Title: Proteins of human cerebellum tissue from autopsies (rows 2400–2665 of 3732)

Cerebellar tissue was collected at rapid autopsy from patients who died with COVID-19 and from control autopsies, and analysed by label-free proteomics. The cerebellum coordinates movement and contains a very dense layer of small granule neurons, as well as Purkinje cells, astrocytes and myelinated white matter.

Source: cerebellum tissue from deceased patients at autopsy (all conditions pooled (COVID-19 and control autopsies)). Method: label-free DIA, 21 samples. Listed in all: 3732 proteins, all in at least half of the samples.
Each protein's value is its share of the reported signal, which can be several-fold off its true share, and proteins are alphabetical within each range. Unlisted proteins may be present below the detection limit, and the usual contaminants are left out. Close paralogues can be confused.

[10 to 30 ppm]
  AARSD1, Alanyl-tRNA editing protein Aarsd1
  ABCF1, ATP-binding cassette sub-family F member 1
  ABLIM3, Actin-binding LIM protein 3
  ABR, Active breakpoint cluster region-related protein
  ABRAXAS2, BRISC complex subunit Abraxas 2
  ACAP2, Arf-GAP with coiled-coil, ANK repeat and PH domain-containing protein 2
  ACBD7, Acyl-CoA-binding domain-containing protein 7
  ACSL4/ACSL3, Long-chain-fatty-acid--CoA ligase 4
  ACYP1, Acylphosphatase-1
  ADAP1, Arf-GAP with dual PH domain-containing protein 1
  AFDN, Afadin
  AGFG1, Arf-GAP domain and FG repeat-containing protein 1
  AGT, Angiotensinogen
  AIMP1, Aminoacyl tRNA synthase complex-interacting multifunctional protein 1
  ALDH18A1, Delta-1-pyrroline-5-carboxylate synthase
  AMBP, Protein AMBP
  APOB, Apolipoprotein B-100
  ARHGAP5, Rho GTPase-activating protein 5
  ARHGEF2, Rho guanine nucleotide exchange factor 2
  ARMT1, Damage-control phosphatase ARMT1
  ARPC5L, Actin-related protein 2/3 complex subunit 5-like protein
  ASL, Argininosuccinate lyase
  ASPA, Aspartoacylase
  ATOX1, Copper transport protein ATOX1
  B2M, Beta-2-microglobulin
  BAZ1B, Tyrosine-protein kinase BAZ1B
  BBOX1, Gamma-butyrobetaine dioxygenase
  BCAM, Basal cell adhesion molecule
  BCAT1, Branched-chain-amino-acid aminotransferase, cytosolic
  BOLA2, BolA-like protein 2
  BRK1, Protein BRICK1
  C4BPA, C4b-binding protein alpha chain
  C6orf136, Uncharacterized protein C6orf136
  CACNB4, Voltage-dependent L-type calcium channel subunit beta-4
  CARMIL1, F-actin-uncapping protein LRRC16A
  CARS2, Probable cysteine--tRNA ligase, mitochondrial
  CCDC127, Coiled-coil domain-containing protein 127
  CCDC47, PAT complex subunit CCDC47
  CCDC93, Coiled-coil domain-containing protein 93
  CD55, Complement decay-accelerating factor
  CD82, CD82 antigen
  CD99, CD99 antigen
  CDC42BPB, Serine/threonine-protein kinase MRCK beta
  CDK14, Cyclin-dependent kinase 14
  CFB, Complement factor B
  CHMP2B, Charged multivesicular body protein 2b
  CHMP4B, Charged multivesicular body protein 4b
  CIRBP, Cold-inducible RNA-binding protein
  CLASP1, CLIP-associating protein 1
  CLDND1, Claudin domain-containing protein 1
  CLIC1, Chloride intracellular channel protein 1
  CLYBL, Citramalyl-CoA lyase, mitochondrial
  CMTM4, CKLF-like MARVEL transmembrane domain-containing protein 4
  CNKSR2, Connector enhancer of kinase suppressor of ras 2
  CNN3, Calponin-3
  CNNM2, Metal transporter CNNM2
  COPG2, Coatomer subunit gamma-2
  COQ10B, Coenzyme Q-binding protein COQ10 homolog B, mitochondrial
  COQ6, Ubiquinone biosynthesis monooxygenase COQ6, mitochondrial
  CPNE1, Copine-1
  CRYZL1, Quinone oxidoreductase-like protein 1
  CTBP2, C-terminal-binding protein 2
  CTH, Cystathionine gamma-lyase
  CTPS2, CTP synthase 2
  CUL4A, Cullin-4A
  CYLD, Ubiquitin carboxyl-terminal hydrolase CYLD
  CYP27A1, Sterol 26-hydroxylase, mitochondrial
  DAG1, Dystroglycan 1
  DDHD2, Triacylglycerol hydrolase DDHD2
  DDRGK1, DDRGK domain-containing protein 1
  DHRS4, Dehydrogenase/reductase SDR family member 4
  DIABLO, Diablo IAP-binding mitochondrial protein
  DKK3, Dickkopf-related protein 3
  DLG3, Disks large homolog 3
  DMTN, Dematin
  DPM1, Dolichol-phosphate mannosyltransferase subunit 1
  EHBP1, EH domain-binding protein 1
  EIF2A, Eukaryotic translation initiation factor 2A
  EIF2B4, Translation initiation factor eIF2B subunit delta
  ELP2, Elongator complex protein 2
  EPB42, Protein 4.2
  ERMP1, Endoplasmic reticulum metallopeptidase 1
  ETF1, Eukaryotic peptide chain release factor subunit 1
  EXOC1, Exocyst complex component 1
  EXOC7, Exocyst complex component 7
  EXOC8, Exocyst complex component 8
  F13A1, Coagulation factor XIII A chain
  FAM120A, Constitutive coactivator of PPAR-gamma-like protein 1
  FAM171B, Protein FAM171B
  FBXO22, F-box only protein 22
  GABRD, Gamma-aminobutyric acid receptor subunit delta
  GALC, Galactocerebrosidase
  GFOD1, Glucose-fructose oxidoreductase domain-containing protein 1
  GK/GK3, Glycerol kinase
  GLRX, Glutaredoxin-1
  GNB4, Guanine nucleotide-binding protein subunit beta-4
  GRIK2, Glutamate receptor ionotropic, kainate 2
  GUCY1A2, Guanylate cyclase soluble subunit alpha-2
  HBG1/HBG2, Hemoglobin subunit gamma-1
  HDDC2, 5'-deoxynucleotidase HDDC2
  HNRNPAB, Heterogeneous nuclear ribonucleoprotein A/B
  HNRNPH2, Heterogeneous nuclear ribonucleoprotein H2
  HSD17B11, Estradiol 17-beta-dehydrogenase 11
  IDI1, Isopentenyl-diphosphate Delta-isomerase 1
  IFIT5, Interferon-induced protein with tetratricopeptide repeats 5
  IGHG4, Immunoglobulin heavy constant gamma 4
  IGSF1, Immunoglobulin superfamily member 1
  ILVBL, 2-hydroxyacyl-CoA lyase 2
  ISCA1, Iron-sulfur cluster assembly 1 homolog, mitochondrial
  JUP/CTNNB1, Junction plakoglobin
  KBTBD6, Kelch repeat and BTB domain-containing protein 6
  KNG1, Kininogen-1
  KPNA6, Importin subunit alpha-7
  LAMA5, Laminin subunit alpha-5
  LAMP2, Lysosome-associated membrane glycoprotein 2
  LIMS1, LIM and senescent cell antigen-like-containing domain protein 1
  LIPE, Hormone-sensitive lipase
  LMBRD2, G-protein coupled receptor-associated protein LMBRD2
  LRSAM1, E3 ubiquitin-protein ligase LRSAM1
  M6PR, Cation-dependent mannose-6-phosphate receptor
  MAIP1, m-AAA protease-interacting protein 1, mitochondrial
  MAP1S, Microtubule-associated protein 1S
  MAP2K4, Dual specificity mitogen-activated protein kinase kinase 4
  MAP2K6, Dual specificity mitogen-activated protein kinase kinase 6
  MAP3K5, Mitogen-activated protein kinase kinase kinase 5
  MAPK9/MAPK10, Mitogen-activated protein kinase 9
  MARCHF5, E3 ubiquitin-protein ligase MARCHF5
  MECR, Enoyl-[acyl-carrier-protein] reductase, mitochondrial
  MGARP, Protein MGARP
  MGST1, Microsomal glutathione S-transferase 1
  MINDY1, Ubiquitin carboxyl-terminal hydrolase MINDY-1
  MINK1, Misshapen-like kinase 1
  MLEC, Malectin
  MLYCD, Malonyl-CoA decarboxylase, mitochondrial
  MMS19, MMS19 nucleotide excision repair protein homolog
  MOB4, MOB-like protein phocein
  MRPL45, Large ribosomal subunit protein mL45
  MRRF, Ribosome-recycling factor, mitochondrial
  MTHFD1L, Monofunctional C1-tetrahydrofolate synthase, mitochondrial
  MTOR, Serine/threonine-protein kinase mTOR
  NAP1L1, Nucleosome assembly protein 1-like 1
  NCK1, SH2/SH3 adapter protein NCK1
  NCS1, Neuronal calcium sensor 1
  NDUFA3, NADH dehydrogenase [ubiquinone] 1 alpha subcomplex subunit 3
  NDUFB7, NADH dehydrogenase [ubiquinone] 1 beta subcomplex subunit 7
  NF1, Neurofibromin
  NID2, Nidogen-2
  NISCH, Nischarin
  NLGN3, Neuroligin-3
  NOLC1, Nucleolar and coiled-body phosphoprotein 1
  NOS1, Nitric oxide synthase 1
  NPEPL1, Probable aminopeptidase NPEPL1
  NRBP1, Nuclear receptor-binding protein
  NUDT16, U8 snoRNA-decapping enzyme
  NUDT5, ADP-sugar pyrophosphatase
  OPA3, Optic atrophy 3 protein
  OPTN, Optineurin
  ORM2, Alpha-1-acid glycoprotein 2
  PABPC4, Polyadenylate-binding protein 4
  PCYOX1L, Prenylcysteine oxidase 1-like
  PDCD4, Programmed cell death protein 4
  PDE6D, Retinal rod rhodopsin-sensitive cGMP 3',5'-cyclic phosphodiesterase subunit delta
  PDK3, [Pyruvate dehydrogenase (acetyl-transferring)] kinase isozyme 3, mitochondrial
  PDLIM5, PDZ and LIM domain protein 5
  PEG10, Retrotransposon-derived protein PEG10
  PGM5, Phosphoglucomutase-like protein 5
  PHIP, PH-interacting protein
  PHPT1, 14 kDa phosphohistidine phosphatase
  PIK3C3, Phosphatidylinositol 3-kinase catalytic subunit type 3
  PLG, Plasminogen
  PLXNA3/PLXNA1, Plexin-A3
  PLXNB1, Plexin-B1
  PMPCA, Mitochondrial-processing peptidase subunit alpha
  POGZ, Pogo transposable element with ZNF domain
  POLR2B, DNA-directed RNA polymerase II subunit RPB2
  POLR2C, DNA-directed RNA polymerase II subunit RPB3
  PPFIA4, Liprin-alpha-4
  PPIG, Peptidyl-prolyl cis-trans isomerase G
  PPIL1, Peptidyl-prolyl cis-trans isomerase-like 1
  PRKCB, Protein kinase C beta type
  PRKCD, Protein kinase C delta type
  PRKRA, Interferon-inducible double-stranded RNA-dependent protein kinase activator A
  PSMB8, Proteasome subunit beta type-8
  PSMD10, 26S proteasome non-ATPase regulatory subunit 10
  PTK2B, Protein-tyrosine kinase 2-beta
  PTPRF/PTPRD/PTPRS, Receptor-type tyrosine-protein phosphatase F
  PTPRS, Receptor-type tyrosine-protein phosphatase S
  PUDP, Pseudouridine-5'-phosphatase
  PUM1, Pumilio homolog 1
  RAB22A, Ras-related protein Rab-22A
  RAB31/RAB22A, Ras-related protein Rab-31
  RAE1, mRNA export factor RAE1
  RALGAPB, Ral GTPase-activating protein subunit beta
  RANBP2, E3 SUMO-protein ligase RanBP2
  RAP2B, Ras-related protein Rap-2b
  RBBP9, Serine hydrolase RBBP9
  RBM12B, RNA-binding protein 12B
  RFTN2, Raftlin-2
  RNF170, E3 ubiquitin-protein ligase RNF170
  RPA3, Replication protein A 14 kDa subunit
  RPRD1B, Regulation of nuclear pre-mRNA domain-containing protein 1B
  RPS19, Small ribosomal subunit protein eS19
  RSF1, Remodeling and spacing factor 1
  RSL1D1, Ribosomal L1 domain-containing protein 1
  S1PR1, Sphingosine 1-phosphate receptor 1
  SAFB2, Scaffold attachment factor B2
  SARNP, SAP domain-containing ribonucleoprotein
  SCIN, Scinderin
  SCP2, Sterol carrier protein 2
  SEC24B, Protein transport protein Sec24B
  SGTA, Small glutamine-rich tetratricopeptide repeat-containing protein alpha
  SH3GLB1, Endophilin-B1
  SIRT5, NAD-dependent protein deacylase sirtuin-5, mitochondrial
  SLC15A2, Solute carrier family 15 member 2
  SLC24A2, Sodium/potassium/calcium exchanger 2
  SLC25A42, Mitochondrial coenzyme A transporter SLC25A42
  SLC38A1, Sodium-coupled neutral amino acid symporter 1
  SMAP1, Stromal membrane-associated protein 1
  SMARCA5, SWI/SNF-related matrix-associated actin-dependent regulator of chromatin subfamily A member 5
  SMPD3, Sphingomyelin phosphodiesterase 3
  SMYD3, Histone-lysine N-methyltransferase SMYD3
  SNRPA1, U2 small nuclear ribonucleoprotein A'
  SNU13, NHP2-like protein 1
  SNX30, Sorting nexin-30
  SNX5, Sorting nexin-5
  SRP72, Signal recognition particle subunit SRP72
  SSR1, Translocon-associated protein subunit alpha
  STAT3, Signal transducer and activator of transcription 3
  STT3B, Dolichyl-diphosphooligosaccharide--protein glycosyltransferase subunit STT3B
  SUCLG2, Succinate--CoA ligase [GDP-forming] subunit beta, mitochondrial
  SUGP2, SURP and G-patch domain-containing protein 2
  SUN2, SUN domain-containing protein 2
  TACC1, Transforming acidic coiled-coil-containing protein 1
  TAPBP, Tapasin
  TARS3, Threonine--tRNA ligase 2, cytoplasmic
  TBL1XR1, F-box-like/WD repeat-containing protein TBL1XR1
  TBRG4, FAST kinase domain-containing protein 4
  TGFBI, Transforming growth factor-beta-induced protein ig-h3
  TGOLN2, Trans-Golgi network integral membrane protein 2
  THEM6, Protein THEM6
  THOP1, Thimet oligopeptidase
  TIMM50, Mitochondrial import inner membrane translocase subunit TIM50
  TK2, Thymidine kinase 2, mitochondrial
  TM9SF3, Transmembrane 9 superfamily member 3
  TMED7, Transmembrane emp24 domain-containing protein 7
  TMED8, Protein TMED8
  TMEM38A, Trimeric intracellular cation channel type A
  TOR1AIP1, Torsin-1A-interacting protein 1
  TP53BP1, TP53-binding protein 1
  TRAPPC10, Trafficking protein particle complex subunit 10
  TRMT10C, tRNA methyltransferase 10 homolog C
  TRPM3, Transient receptor potential cation channel subfamily M member 3
  TSC2, Tuberin
  TUBG1, Tubulin gamma-1 chain
  UBL3, Ubiquitin-like protein 3
  UBLCP1, Ubiquitin-like domain-containing CTD phosphatase 1
  USP10, Ubiquitin carboxyl-terminal hydrolase 10
  USP30, Ubiquitin carboxyl-terminal hydrolase 30
  VAC14, Protein VAC14 homolog
  VPS16, Vacuolar protein sorting-associated protein 16 homolog
  VPS50, Syndetin
  VTI1B, Vesicle transport through interaction with t-SNAREs homolog 1B
  WASF1, Actin-binding protein WASF1
  WDR20, WD repeat-containing protein 20
  ZFYVE21, Zinc finger FYVE domain-containing protein 21
  ZMPSTE24, CAAX prenyl protease 1 homolog